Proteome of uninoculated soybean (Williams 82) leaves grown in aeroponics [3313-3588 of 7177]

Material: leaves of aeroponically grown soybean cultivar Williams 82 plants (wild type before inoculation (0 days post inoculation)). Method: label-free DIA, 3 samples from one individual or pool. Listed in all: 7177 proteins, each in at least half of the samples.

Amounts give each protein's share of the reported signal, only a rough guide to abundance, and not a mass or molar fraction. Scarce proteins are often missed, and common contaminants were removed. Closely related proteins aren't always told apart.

GLYMA_11G175200 (Peptidyl-prolyl cis-trans isomerase): 35 ppm; A0A0R0KFL3 (Ribulose bisphosphate carboxylase/oxygenase activase, chloroplastic): 35 ppm; GLYMA_08G342200 (Uncharacterized protein): 35 ppm; LOC100800126 (RRM domain-containing protein): 35 ppm; LOC100792471 (Lipoyl-binding domain-containing protein): 35 ppm; LOC100789077 (Peptidase M20 dimerisation domain-containing protein): 35 ppm; GLYMA_05G043300 (Protein-L-isoaspartate O-methyltransferase): 35 ppm; LOC100789133 (NADH dehydrogenase [ubiquinone] 1 alpha subcomplex subunit 13): 35 ppm; LOC100811958 (Prohibitin): 35 ppm; LOC100810101 (Uncharacterized protein): 35 ppm; I1JJG3 (RRM domain-containing protein): 35 ppm.
LOC100790445 (Cytochrome P450): 35 ppm; LOC100817622 (Peroxidase): 35 ppm; LOC100808704 (ATP-dependent (S)-NAD(P)H-hydrate dehydratase): 35 ppm; LOC100809447 (RRM domain-containing protein): 35 ppm; C6TE19 (DNA/RNA-binding protein Alba-like domain-containing protein): 35 ppm; LOC100777219 (PDZ domain-containing protein): 35 ppm; GLYMA_04G174800 (Plasma membrane ATPase): 35 ppm; LOC100816316 (RanBD1 domain-containing protein): 35 ppm; LOC100778892 (glucan endo-1,3-beta-D-glucosidase): 35 ppm; LOC100782649 (Chromatin-remodeling complex ATPase): 35 ppm; LOC100783880 (Protein CROWDED NUCLEI 4): 35 ppm.
Ahas2 (Acetolactate synthase): 35 ppm; GLYMA_08G246700 (Uncharacterized protein): 35 ppm; LOC100814371 (NADH dehydrogenase [ubiquinone] 1 alpha subcomplex subunit 6): 35 ppm; LOC100788503 (ABC transporter domain-containing protein): 35 ppm; GLYMA_07G050300 (Aspergillus nuclease S1): 35 ppm; A0A0R4J5Z2 (RNA helicase): 35 ppm; A0A0R0J669 (CCR4-NOT transcription complex subunit 1): 35 ppm; ACPD (Stearoyl-[acyl-carrier-protein] 9-desaturase, chloroplastic): 35 ppm; C6T736 (Vesicle transport v-SNARE N-terminal domain-containing protein): 35 ppm; LOC100781636 (MHD domain-containing protein): 35 ppm; LOC100527451 (CHCH domain-containing protein): 35 ppm.
GLYMA_06G098700 (HECT-type E3 ubiquitin transferase): 35 ppm; A0A0R0G6D0 (Nucleoprotein TPR/MLP1 domain-containing protein): 35 ppm; LOC100800755 (Uncharacterized protein): 35 ppm; LOC100800659 (Alpha-1,4 glucan phosphorylase): 35 ppm; LOC100779735 (Long-chain-fatty-acid--CoA ligase): 35 ppm; ndhJ (NAD(P)H-quinone oxidoreductase subunit J, chloroplastic): 35 ppm; LOC100789683 (Thylakoid soluble phosphoprotein TSP9): 35 ppm; LOC100790752 (Glycosyltransferase): 35 ppm; LOC100814392 (Laccase): 35 ppm; GLYMA_08G107800 (ACT domain-containing protein): 35 ppm; LOC100816406 (Glycine-rich protein): 35 ppm.
LOC100798550 (Uncharacterized protein): 35 ppm; A0A0R0I4P8 (Lon protease homolog, mitochondrial): 35 ppm; GLYMA_01G062000 (Probable 6-phosphogluconolactonase): 35 ppm; LOC100802600 (Coatomer subunit alpha): 35 ppm; I1J769 (Protein DEFECTIVE IN EXINE FORMATION 1): 35 ppm; A0A0R0HUH7 (C3H1-type domain-containing protein): 35 ppm; LOC100809921 (DUF674 family protein): 35 ppm; LOC100808187 (Acetate/butyrate--CoA ligase AAE7, peroxisomal): 35 ppm; LOC100807407 (phosphoenolpyruvate carboxylase): 35 ppm; A0A0R0F896 (Serine aminopeptidase S33 domain-containing protein): 35 ppm; LOC100796860 (asparagine--tRNA ligase): 35 ppm.
LOC100793750 (Uncharacterized protein): 35 ppm; GLYMA_12G033100 (Histone-binding protein RBBP4 N-terminal domain-containing protein): 35 ppm; MOCS3 (Adenylyltransferase and sulfurtransferase MOCS3): 35 ppm; GLYMA_13G101400 (Serine aminopeptidase S33 domain-containing protein): 35 ppm; LOC100811427 (glucan endo-1,3-beta-D-glucosidase): 35 ppm; LOC100780069 (Serine carboxypeptidase-like 19): 35 ppm; C6SVU5 (CMP/dCMP-type deaminase domain-containing protein): 35 ppm; CYP93E1 (Beta-amyrin 24-hydroxylase): 34 ppm; LOC100780194 (Synechocystis YCF37): 34 ppm; LOC100790913 (Eukaryotic translation initiation factor 3 subunit F): 34 ppm; LOC102665888 (Sm-like protein LSM2): 34 ppm.
LOC100807404 (t-SNARE coiled-coil homology domain-containing protein): 34 ppm; GLYMA_17G242300 (SCP2 domain-containing protein): 34 ppm; LOC100810829 (Acyl-coenzyme A oxidase): 34 ppm; LOC100775609 (CNH domain-containing protein): 34 ppm; A0A0R0LCB4 (PH domain-containing protein): 34 ppm; LOC100788897 (Exocyst complex component Sec10): 34 ppm; GLYMA_02G260600 (TNase-like domain-containing protein): 34 ppm; LOC100790493 (Glutaredoxin domain-containing protein): 34 ppm; I1KGP8 (Pyridoxamine 5'-phosphate oxidase putative domain-containing protein): 34 ppm; LOC100811750 (Agmatine deiminase): 34 ppm; I1JRV0 (RRM domain-containing protein): 34 ppm.
LOC100819189 (alpha-1,2-Mannosidase): 34 ppm; LOC100791365 (ABC transporter domain-containing protein): 34 ppm; D14 (Alpha/beta hydroxylase D14): 34 ppm; I1JC12 (AP-1 complex subunit gamma): 34 ppm; LOC100819045 (Uncharacterized protein): 34 ppm; GLYMA_13G289300 (Ras-related protein Rab11D): 34 ppm; GLYMA_18G077600 (DEK-C domain-containing protein): 34 ppm; LOC100797040 (Glutathione hydrolase): 34 ppm; LOC100527472 (DNA/RNA-binding protein Alba-like domain-containing protein): 34 ppm; LOC100784817 (NAD-dependent epimerase/dehydratase domain-containing protein): 34 ppm; WBb98N11.3 (WBb98N11.3 protein): 34 ppm.
LOC100778289 (Uncharacterized protein): 34 ppm; LOC100799214 (Phosphatidylinositol-3,4,5-trisphosphate 3-phosphatase): 34 ppm; LOC100818464 (At4g15545-like C-terminal domain-containing protein): 34 ppm; LOC100804361 (Glycosyltransferase): 34 ppm; LOC100782583 (AMP-dependent synthetase/ligase domain-containing protein): 34 ppm; LOC100811300 (C2H2-type domain-containing protein): 34 ppm; C6T288 (Signal recognition particle 9 kDa protein): 34 ppm; LOC100797369 (Mitochondrial outer membrane protein porin 6): 34 ppm; LOC100527275 (Ribosomal protein L19): 34 ppm; LOC100800173 (K Homology domain-containing protein): 34 ppm; LOC100790087 (Calmodulin-binding protein): 34 ppm.
LOC100779769 (tRNA-binding domain-containing protein): 34 ppm; A0A0R0FQK5 (PHD finger protein ALFIN-LIKE): 34 ppm; LOC100779772 (Survival protein SurE-like phosphatase/nucleotidase domain-containing protein): 34 ppm; LOC100306704 (Cytokinin riboside 5'-monophosphate phosphoribohydrolase): 34 ppm; I1LK36 (Membrane insertase YidC/Oxa/ALB C-terminal domain-containing protein): 34 ppm; LOC100808776 (Inosine triphosphate pyrophosphatase): 34 ppm; I1L6I1 (UBC core domain-containing protein): 34 ppm; LOC100780119 (RGS1-HXK1-interacting protein 1): 34 ppm; LOC100798266 (AAA+ ATPase domain-containing protein): 34 ppm; LOC100781247 (Pyridine nucleotide-disulfide oxidoreductase domain-containing protein 2): 34 ppm; GLYMA_03G195400 (Probable cytosolic iron-sulfur protein assembly protein CIAO1 homolog): 34 ppm.
LOC100795399 (NAD-dependent epimerase/dehydratase domain-containing protein): 34 ppm; LOC100809101 (Uncharacterized protein): 34 ppm; LOC100306219 (Rubredoxin-like domain-containing protein): 34 ppm; LOC100795112 (Outer envelope membrane protein 7): 34 ppm; LOC100789860 (Protein transport protein SEC23): 34 ppm; LOC100777287 (beta-galactosidase): 34 ppm; LOC100305730 (TCTP domain-containing protein): 34 ppm; LOC100777781 (Protein kinase domain-containing protein): 34 ppm; LOC100810288 (DNA-directed RNA polymerase subunit beta): 34 ppm; LOC100791803 (Alpha-L-arabinofuranosidase B arabinose-binding domain-containing protein): 34 ppm; LOC100793968 (N-acetyltransferase domain-containing protein): 34 ppm.
GLYMA_02G280700 (Mitochondrial fission 1 protein): 33 ppm; A0A0R0EG72 (Altered inheritance of mitochondria protein 32): 33 ppm; LOC100793461 (RRM domain-containing protein): 33 ppm; LOC100776196 (Glycosyltransferase): 33 ppm; A0A0R0ERR6 (protein disulfide-isomerase): 33 ppm; LOC100814079 (Protein-serine/threonine kinase): 33 ppm; A0A0R4J3S9 (YTH domain-containing family protein): 33 ppm; LOC100775953 (Acyl-CoA-binding domain-containing protein 4): 33 ppm; LOC100799400 (beta-aspartyl-peptidase): 33 ppm; LOC100776439 (J domain-containing protein): 33 ppm; LOC100776502 (Zeta-carotene desaturase): 33 ppm.
GLYMA_10G013400 (Vacuolar protein sorting-associated protein 51 homolog): 33 ppm; GLYMA_03G157900 (PPIase cyclophilin-type domain-containing protein): 33 ppm; LOC100795286 (Phosphoserine aminotransferase): 33 ppm; CCR (NAD-dependent epimerase/dehydratase domain-containing protein): 33 ppm; LOC100777981 (Succinate dehydrogenase subunit 6, mitochondrial): 33 ppm; C6TJY4 (procollagen-proline 4-dioxygenase): 33 ppm; GLYMA_02G251000 (Mitochondrial glycoprotein): 33 ppm; A0A0R0JZP8 (Uncharacterized protein): 33 ppm; LOC100814569 (Bet v I/Major latex protein domain-containing protein): 33 ppm; LOC100817130 (Purple acid phosphatase): 33 ppm; pur3 (phosphoribosylglycinamide formyltransferase 1): 33 ppm.
LOC100819595 (ATP-grasp domain-containing protein): 33 ppm; ALDH3F1 (Aldehyde dehydrogenase): 33 ppm; A0A0R0JA62 (Chromatin remodeling protein SHL-like): 33 ppm; LOC100781285 (Arogenate dehydratase): 33 ppm; LOC100790358 (Glycosyltransferase): 33 ppm; LOC732598 (Endoglucanase): 33 ppm; LOC100779042 (Ubiquitin-like domain-containing protein): 33 ppm; LOC100777956 (Glycosyltransferase): 33 ppm; LOC100775918 (glucan endo-1,3-beta-D-glucosidase): 33 ppm; GLYMA_03G146100 (Activator of Hsp90 ATPase AHSA1-like N-terminal domain-containing protein): 33 ppm; LOC100785076 (RRM domain-containing protein): 33 ppm.
A0A0R0GL93 (non-specific serine/threonine protein kinase): 33 ppm; LOC100807101 (1,4-dihydroxy-2-naphthoyl-CoA synthase): 33 ppm; LOC100815285 (aspartate carbamoyltransferase): 33 ppm; LOC100801153 (Beta-adaptin-like protein): 33 ppm; LOC100779284 (DEK-C domain-containing protein): 33 ppm; LOC100800870 (Methyltransferase type 11 domain-containing protein): 33 ppm; LOC100782652 (AAA+ ATPase domain-containing protein): 33 ppm; LOC100792174 (60S ribosomal protein L3): 33 ppm; LOC100793799 (NEDD8-activating enzyme E1 regulatory subunit): 33 ppm; C6SWT2 (U6 snRNA-associated Sm-like protein LSm8): 33 ppm; LOC100306684 (dCTP pyrophosphatase 1): 33 ppm.
LOC100803620 (Bifunctional fucokinase/fucose pyrophosphorylase): 33 ppm; LOC100791244 (7-hydroxymethyl chlorophyll a reductase, chloroplastic): 33 ppm; LOC100810178 (DUF304 domain-containing protein): 33 ppm; LOC100785302 (Plastid lipid-associated protein/fibrillin conserved domain-containing protein): 33 ppm; LOC100814521 (FAD-binding PCMH-type domain-containing protein): 33 ppm; LOC100817506 (RNA helicase): 33 ppm; GLYMA_01G232400 (Coumarate CoA ligase): 33 ppm; A0A0R0HMU8 (DUF4149 domain-containing protein): 33 ppm; LOC100805839 (Fibronectin type III-like domain-containing protein): 33 ppm; A0A0R0IKV3 (Protein FATTY ACID EXPORT 3, chloroplastic): 33 ppm; LOC100787135 (fructose-bisphosphatase): 33 ppm.
GLYMA_09G269500 (NAD-dependent epimerase/dehydratase domain-containing protein): 33 ppm; LOC100793883 (ATP-dependent 6-phosphofructokinase): 33 ppm; GLYMA_08G312800 (Protein LHCP TRANSLOCATION DEFECT): 33 ppm; LOC100806939 (tyrosine--tRNA ligase): 33 ppm; LOC100809727 (allantoinase): 33 ppm; LOC100817869 (Fibronectin type III-like domain-containing protein): 33 ppm; LOC100800190 (Glycerol-3-phosphate acyltransferase, chloroplastic): 32 ppm; LOC100815624 (Uncharacterized protein): 32 ppm; LOC100779270 (Glycosyltransferase): 32 ppm; LOC100807155 (RRM domain-containing protein): 32 ppm; LOC100786455 (Dihydrolipoamide acetyltransferase component of pyruvate dehydrogenase complex): 32 ppm.
LOC100795617 (Transmembrane protein 214-A): 32 ppm; GLYMA_05G042400 (quinolinate synthase): 32 ppm; A0A0R0GNV2 (Carotene epsilon-monooxygenase, chloroplastic): 32 ppm; LOC732566 (Homoserine dehydrogenase): 32 ppm; GLYMA_18G015500 (LanC-like protein GCL1): 32 ppm; LOC100777660 (Nuclear pore protein): 32 ppm; LOC100789746 (RING-type E3 ubiquitin transferase): 32 ppm; A0A0R0IPI9 (ABC-type xenobiotic transporter): 32 ppm; GLYMA_06G007300 (Ribosome-binding factor A, chloroplastic): 32 ppm; A0A0R0F6A4 (CRAL-TRIO domain-containing protein): 32 ppm; LOC100812251 (Pectinesterase inhibitor domain-containing protein): 32 ppm.
I1M368 (Probable bifunctional methylthioribulose-1-phosphate dehydratase/enolase-phosphatase E1): 32 ppm; LOC100527176 (Uncharacterized protein): 32 ppm; LOC100799999 (ATP-dependent RNA helicase): 32 ppm; LOC100776879 (C2 domain-containing protein): 32 ppm; LOC100786142 (Rhodanese domain-containing protein): 32 ppm; gmfls1 (Flavonol synthase): 32 ppm; LOC100787165 (Cysteine proteinase): 32 ppm; A0A0R0H390 (Peroxisome biogenesis protein 22): 32 ppm; LOC100785539 (Geranylgeranyl pyrophosphate synthase): 32 ppm; GLYMA_19G187000 (Glycosyltransferase): 32 ppm; LOC100781522 (Peptidase S49 domain-containing protein): 32 ppm.
GLYMA_03G222100 (Uncharacterized protein): 32 ppm; GLYI-23 (VOC domain-containing protein): 32 ppm; LOC100795716 (GDSL esterase/lipase APG): 32 ppm; LOC100793415 (Calycin-like protein): 32 ppm; A0A0R0H668 (Solanesyl diphosphate synthase): 32 ppm; LOC100799642 (Glycoside hydrolase family 19 catalytic domain-containing protein): 32 ppm; LOC100796848 (RRM domain-containing protein): 32 ppm; LOC100777232 (Translocon-associated protein subunit alpha): 32 ppm; LOC100775574 (Prokaryotic-type class I peptide chain release factors domain-containing protein): 32 ppm; LOC100798465 (Co-chaperone protein p23): 32 ppm; LOC100306306 (Uncharacterized protein): 32 ppm.
GLYMA_07G001300 (Terpene cyclase/mutase family member): 32 ppm; GLYMA_10G161700 (NADP-dependent oxidoreductase domain-containing protein): 32 ppm; LOC100808514 (Isopentenyl-diphosphate delta-isomerase): 32 ppm; LOC100775688 (Translation initiation factor IF2/IF5 domain-containing protein): 32 ppm; GLYMA_14G018300 (Microtubule-associated protein MAP65-1a): 32 ppm; LOC100800985 (MHD domain-containing protein): 32 ppm; A0A0R0FR69 (histidinol-phosphate transaminase): 32 ppm; I1LE09 (Uncharacterized protein): 32 ppm; LOC102662178 (Protein kinase domain-containing protein): 32 ppm; A0A368UM47 (non-specific serine/threonine protein kinase): 32 ppm; GLYMA_11G156500 (Thioredoxin domain-containing protein): 32 ppm.
LOC100810640 (PSP proline-rich domain-containing protein): 32 ppm; LOC100817843 (Vitamin K epoxide reductase domain-containing protein): 32 ppm; LOC100802789 (phosphoglucomutase (alpha-D-glucose-1,6-bisphosphate-dependent)): 32 ppm; CYP77A3 (Cytochrome P450 77A3): 32 ppm; A0A0R4J2N7 (Peptidyl-prolyl cis-trans isomerase): 32 ppm; LOC100786735 (ATP-dependent RNA helicase): 32 ppm; GmPDIM (Protein disulfide isomerase family): 32 ppm; GLYMA_13G343000 (Beta-glucosidase): 32 ppm; A0A0R0G4C4 (RING-type E3 ubiquitin transferase): 32 ppm; LOC100527155 (Gnk2-homologous domain-containing protein): 32 ppm; LOC100793566 (NADH:ubiquinone reductase (non-electrogenic)): 32 ppm.
LOC100806168 (Carbamoyl-phosphate synthase small subunit N-terminal domain-containing protein): 32 ppm; LOC100788991 (NAD-dependent epimerase/dehydratase domain-containing protein): 32 ppm; LOC100804648 (DNA/RNA-binding protein Alba-like domain-containing protein): 32 ppm; LOC100787202 (Lipoxygenase): 31 ppm; GLYMA_09G070300 (aldehyde dehydrogenase (NAD(+))): 31 ppm; A0A0R0K2F0 (Ubiquitin carboxyl-terminal hydrolase): 31 ppm; ITPK1 (Inositol-tetrakisphosphate 1-kinase 1): 31 ppm; LOC100810184 (Peptidoglycan binding-like domain-containing protein): 31 ppm; GLYMA_08G085900 (Histone-binding protein RBBP4 N-terminal domain-containing protein): 31 ppm; A0A0R0EYR7 (Trichome birefringence-like C-terminal domain-containing protein): 31 ppm; A0A0R0G0T0 (fructokinase): 31 ppm.
LOC100789538 (Lil3 protein): 31 ppm; LOC102660160 (Uncharacterized protein): 31 ppm; LOC100819210 (Protein kinase domain-containing protein): 31 ppm; LOC100815244 (PABS domain-containing protein): 31 ppm; LOC100809080 (glucose-6-phosphate 1-epimerase): 31 ppm; A0A0R0F7T3 (RRM domain-containing protein): 31 ppm; LOC100804010 (Tyrosine specific protein phosphatases domain-containing protein): 31 ppm; I1KLC9 (NADH:ubiquinone reductase (non-electrogenic)): 31 ppm; LOC100794711 (NmrA-like domain-containing protein): 31 ppm; GLYMA_01G106600 (peptidylprolyl isomerase): 31 ppm; LOC100795783 (WEB family protein): 31 ppm.
LOC100801782 (Reticulon-like protein): 31 ppm; I1KUB5 (Uncharacterized protein): 31 ppm; LOC100809465 (Serine/threonine-protein phosphatase): 31 ppm; I1N5V9 (RNA ligase/cyclic nucleotide phosphodiesterase family protein): 31 ppm; I1KG51 (Exocyst component Exo84 C-terminal domain-containing protein): 31 ppm; GLYMA_08G222900 (ATP synthase subunit epsilon, mitochondrial): 31 ppm; A0A0R0JY08 (histone deacetylase): 31 ppm; LOC100814743 (RRM domain-containing protein): 31 ppm; LOC100526866 (peptidyl-tRNA hydrolase): 31 ppm; LOC100785278 (Thylakoid lumenal 17.9 kDa protein, chloroplastic): 31 ppm; LOC100797079 (COP9 signalosome complex subunit 6): 31 ppm.
LOC100777178 (Raptor N-terminal CASPase-like domain-containing protein): 31 ppm.